CG4538, isoform A (CG4538-RA), Drosophila melanogaster [Q9VDS7]

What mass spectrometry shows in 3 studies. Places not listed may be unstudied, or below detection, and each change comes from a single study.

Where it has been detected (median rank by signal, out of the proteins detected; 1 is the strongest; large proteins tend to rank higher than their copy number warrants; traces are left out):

head — no. 1900 of 5300 (1 study)
midgut — no. 1400 of 2400 (1 study)
S2R+ cells — no. 2000 of 4200 (1 study)

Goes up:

Drosophila S2R+ cells; Fl(2)d knockdown vs lacZ control knockdown: 1.5x (n=4)